Title: Tb927.11.840 (sodium/hydrogen exchanger, putative), Trypanosoma brucei

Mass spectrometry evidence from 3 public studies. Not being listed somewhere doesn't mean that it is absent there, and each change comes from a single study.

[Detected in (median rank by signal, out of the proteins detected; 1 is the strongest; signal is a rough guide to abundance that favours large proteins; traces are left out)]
- cultured cells  no. 2300 of 3800 (2 studies, 2100 to 2500)
- bloodstream form  no. 2400 of 3900 (1 study)

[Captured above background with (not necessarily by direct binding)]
- CARP3-BirA* proximity labelling vs control, in streptavidin pull-downs from Trypanosoma brucei bloodstream forms: quantified only in CARP3-BirA* (n=3)